== Pcdhgc5 Protocadherin gamma-C5, Rattus norvegicus [C6JUM5] ==

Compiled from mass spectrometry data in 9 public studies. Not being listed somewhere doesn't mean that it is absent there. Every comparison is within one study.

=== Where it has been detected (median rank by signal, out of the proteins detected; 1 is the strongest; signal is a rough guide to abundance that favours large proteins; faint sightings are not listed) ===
frontal cortex	no. 2200 of 5800 (2 studies, 1900 to 2500)
cerebellum molecular layer	no. 2400 of 5100 (1 study)
spinal cord	no. 3000 of 7100 (1 study)
hippocampus	no. 2600 of 5600 (3 studies, 2300 to 2700)
cerebellar white matter	no. 2600 of 4900 (1 study)
cerebral cortex	no. 2700 of 3900 (1 study)
bone marrow mesenchymal stromal cells	no. 5100 of 7300 (1 study)